CHLRE_15g643550v5 – pyridoxal 5'-phosphate synthase (glutamine hydrolyzing), Chlamydomonas reinhardtii

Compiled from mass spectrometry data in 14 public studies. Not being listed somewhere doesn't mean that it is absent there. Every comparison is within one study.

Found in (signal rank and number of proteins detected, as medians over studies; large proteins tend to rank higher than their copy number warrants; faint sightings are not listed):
- cultured cells; #380 of 2400 (14 studies, middle half 360 to 870)

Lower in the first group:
- Chlamydomonas reinhardtii CC-4349 cells grown photoautotrophically; very low CO2 (24 h) vs high CO2, in wild type: 3.3× (n=6)
- Chlamydomonas reinhardtii CC-4349 cells grown photoautotrophically; very low CO2 (24 h) vs high CO2, in CP12 deletion mutant: 3× (n=6)

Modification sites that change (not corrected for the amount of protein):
- S295 phosphorylation (CHLRE_15g643550v5): Chlamydomonas reinhardtii cells; PetD ΔN vs wild type: 2.3× higher (n=4)